Pde4a 3',5'-cyclic-AMP phosphodiesterase 4A, Mus musculus

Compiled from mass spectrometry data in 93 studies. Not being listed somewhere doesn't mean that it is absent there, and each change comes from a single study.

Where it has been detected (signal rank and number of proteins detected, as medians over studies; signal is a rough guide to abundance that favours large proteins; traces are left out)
- olfactory bulb | #1200 of 3600 (3 studies, 620 to 1600)
- nucleus accumbens | #2200 of 5400 (1 study)
- striatum | #2400 of 5700 (7 studies, 1500 to 3200)
- prefrontal cortex | #2400 of 5600 (4 studies, 1500 to 3100)
- cerebral cortex | #2800 of 6700 (8 studies, middle half 2300 to 3100)
- thalamus | #3200 of 8800 (1 study)
- hippocampus | #2600 of 5800 (19 studies, middle half 1900 to 3700)
- corpus callosum | #2500 of 5100 (2 studies, 1800 to 3200)
- kidney | #3500 of 9000 (2 studies, 2800 to 4300)
- frontal cortex | #2800 of 5400 (2 studies, 2500 to 3100)
- brain | #3000 of 6000 (17 studies, middle half 2300 to 3500)
- brown adipose tissue | #3100 of 5600 (4 studies, 2400 to 4600)
- left ventricle | #2900 of 4900 (3 studies, 2500 to 3300)
- right atrium | #3100 of 5500 (2 studies, 3100 to 3200)
- left atrium | #3100 of 5300 (2 studies, 3000 to 3200)
- right ventricle | #3100 of 4900 (3 studies, 2500 to 3300)
- quadriceps muscle | #3000 of 4700 (2 studies, 2800 to 3300)
- round spermatids | #3200 of 5200 (1 study)
- heart | #3200 of 5200 (6 studies, 2100 to 4200)
- liver | #4300 of 8600 (3 studies, 2000 to 5100)
- hypothalamus | #3900 of 6600 (2 studies, 3300 to 4400)
- heart left ventricle | #3400 of 5000 (1 study)
- ML-1 cells | #4100 of 7100 (1 study)
- midbrain | #3600 of 5100 (1 study)
- diaphragm | #4000 of 6100 (1 study)
- cerebellum | #4100 of 6000 (1 study)
- cortex | #4400 of 6700 (1 study)
- embryonic fibroblasts | #4900 of 7900 (2 studies, 4100 to 5700)
- cortical neurons | #5200 of 8600 (1 study)
- thoracic aorta | #5100 of 7900 (1 study)
- primary neurons | #6300 of 9200 (1 study)

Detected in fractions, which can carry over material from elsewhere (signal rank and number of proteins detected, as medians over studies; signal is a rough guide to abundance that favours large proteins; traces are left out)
- cerebral cortex, cytosol | #1100 of 8200 (1 study)
- hippocampus, cytosol | #1200 of 7800 (1 study)
- cerebral cortex, synaptosomes | #1200 of 8100 (1 study)
- hippocampus, synaptosomes | #1400 of 8100 (1 study)
- striatum, synaptosomes | #2200 of 7800 (1 study)

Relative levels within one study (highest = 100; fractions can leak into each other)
- olfactory bulb 100, frontal cortex 30, striatum 30, tectum 25, down to septum 22

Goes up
- brain of C57BL/6J mice; 4 weeks vs 1 week of age: 3.8× (n=9)
- C2C12 mouse myotubes; T-cadherin siRNA vs control siRNA: 2.1× (n=4)
- subcutaneous white adipose tissue of male C57BL/6J mice; cold (5 °C) vs thermoneutral (30 °C), 3 weeks: 1.5× (n=5)

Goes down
- mouse Ba/F3 cells expressing FLT3-ITD with the insertion in the juxtamembrane domain; quizartinib (24 h) vs untreated: 1.6× (n=4)

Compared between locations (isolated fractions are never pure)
- Mus musculus; cerebellum vs frontal cortex: quantified only in Frontal cortex (n=8)
- Mus musculus; kidney vs brain: 1.7× lower (n=2)
- Mus musculus; liver vs brain: 1.6× lower (n=2)

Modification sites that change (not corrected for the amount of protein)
- S147 phosphorylation (O89084): brain (anterior left hemisphere) of mice; P301S (PS19) tauopathy model vs wild type: 1.7× lower (n=4)
- S152 phosphorylation (O89084): cultured hippocampal neurons from mouse embryos (DIV21); high KCl (56 mM, 5 min) vs low KCl (5.6 mM, 5 min): 1.7× lower (n=4)
- S204 phosphorylation (O89084): mouse Ba/F3 pro-B cells expressing JAK2; ruxolitinib and EPO vs EPO alone, wild-type JAK2: 2.1× lower (n=4)
- S333 phosphorylation (O89084): hearts of 15-week-old male FVB mice; ErbB2 knock-in with ERRα knockout vs wild type: 2.5× higher (n=5)
- S674 phosphorylation (O89084): mouse Ba/F3 pro-B cells expressing JAK2; ruxolitinib and EPO vs EPO alone, wild-type JAK2: 1.8× higher (n=4)
- S685 phosphorylation (O89084): mouse 3T3-L1 adipocytes differentiated in culture; dexamethasone vs untreated, both insulin-stimulated: 1.6× lower (n=4)
- S85 phosphorylation (O89084): cortex of 4-6 week-old mice; TrkC D240A;D242A knock-in vs wild type: 1.5× lower (n=4)
- T676 phosphorylation (O89084): mouse 3T3-L1 adipocytes differentiated in culture; dexamethasone vs untreated, both insulin-stimulated: 1.7× lower (n=4)
- Y149 phosphorylation (O89084): mouse 3T3-L1 adipocytes differentiated in culture; dexamethasone vs untreated, both insulin-stimulated: 2× lower (n=4)